**Positive-mode lipid species in fasting blood plasma of women before a dietary intervention [1-159 of 319]**

Fasting blood plasma was collected from adult women at baseline, before they began one of several dietary interventions: an isocaloric diet rich in saturated or monounsaturated fat, or a period of overfeeding. Lipids were extracted and profiled by reversed-phase liquid chromatography with high-resolution mass spectrometry in positive ion mode. Species are named by lipid class and total acyl carbons:double bonds.

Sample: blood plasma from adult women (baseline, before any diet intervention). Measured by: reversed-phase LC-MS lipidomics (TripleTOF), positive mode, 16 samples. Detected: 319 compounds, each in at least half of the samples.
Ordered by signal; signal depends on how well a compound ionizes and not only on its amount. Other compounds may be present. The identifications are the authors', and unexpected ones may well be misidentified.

1. PC 34:2
2. PC 36:2
3. PC 34:1
4. PC 36:3
5. PC 36:4
6. LPC 16:0
7. TG 52:3
8. SM 34:1
9. TG 52:4
10. PC 38:4
11. PC 38:6
12. TG 52:2
13. LPC 18:0
14. LPC 18:2
15. PC 38:3
16. PC 38:5
17. PC 36:1
18. SM 42:2
19. TG 54:5
20. TG 50:2
21. TG 54:4
22. CE 18:2
23. TG 50:3
24. TG 52:5
25. SM 42:1
26. SM 36:1
27. TG 52:1
28. SM 40:2
29. SM 34:2
30. TG 54:6
31. SM 40:1
32. LPC 18:1
33. SM 36:2
34. TG 54:3
35. TG 50:1
36. SM 32:1
37. PC 34:3
38. PC 40:6
39. PC 32:0
40. SM 41:1
41. TG 50:4
42. TG 54:2
43. PC 32:1
44. TG 54:7
45. SM 38:1
46. PC 36:5
47. TG 48:2
48. SM 33:1
49. SM 41:2
50. TG 48:1
51. PC 32:2
52. LPC 20:4
53. TG 48:3
54. SM 34:0;O2
55. TG 52:6
56. SM 38:2
57. TG 56:7
58. TG 56:6
59. CE 18:3
60. SM 39:1
61. PC 30:0
62. CE 18:1
63. PC 33:2
64. TG 50:5
65. TG 51:0
66. PE P-38:4
67. PC 38:2
68. LPC P-18:0
69. LPC 20:5
70. TG 56:8
71. TG 56:5
72. Cer 42:2;O2
73. PC 40:4
74. CE 22:6
75. PE 38:4
76. CE 20:3
77. TG 51:3
78. TG 46:2
79. PC 33:1
80. PC 35:1
81. PE 36:2
82. TG 51:2
83. TG 53:3
84. LPC 20:3
85. TG 46:1
86. TG 57:3
87. PE P-36:4
88. PE P-38:5
89. PC 40:7
90. TG 54:1
91. PC 34:4
92. PC 38:8
93. TG 54:8
94. PC 35:3
95. SM 42:4
96. TG 53:4
97. PC 38:7
98. DG 36:2
99. TG 57:2
100. LPC 16:1
101. PE 36:3
102. SM 43:1
103. TG 50:0
104. PE P-38:6
105. PE P-36:2
106. SM 43:2
107. TG 51:4
108. SM 36:0
109. TG 56:9
110. LPC 22:6
111. PE 34:2
112. TG 56:4
113. TG 46:3
114. PA P-47:3
115. TG 48:0
116. PC O-38:1 or PC P-38:0
117. SM 37:1
118. PE 38:5
119. PE 36:4
120. LPE 18:2
121. TG 49:2
122. TG 56:3
123. TG 53:2
124. DG 36:3
125. TG 44:2
126. TG 52:0
127. SM 32:2
128. TG 58:8
129. TG 44:1
130. SM 39:2
131. PE P-40:6
132. TG 58:9
133. CE 20:5
134. TG 52:7
135. SM 35:0
136. LPE 18:0
137. PE P-34:2
138. PE P-36:3
139. DG 36:4
140. TG 58:7
141. PC 40:8
142. TG 46:0
143. TG 53:5
144. DG 34:2
145. TG 49:1
146. TG 51:1
147. LPE 20:4
148. TG 58:10
149. PE P-38:3
150. TG 56:2
151. SM 35:2
152. PE P-40:5
153. LPC 18:3
154. TG 49:3
155. LPC 15:0
156. LPC 14:0
157. PC 40:9
158. SM 30:1
159. PC 36:6

Phosphatidylcholines dominate, led by PC 34:2 and PC 36:2, followed by lysophosphatidylcholine 16:0, sphingomyelin 34:1 and triglycerides such as TG 52:3. This mix is typical of lipoprotein-associated plasma lipids. Cholesteryl esters such as CE 18:2 rank lower than their known abundance in plasma would suggest, likely because they ionize weakly under these conditions.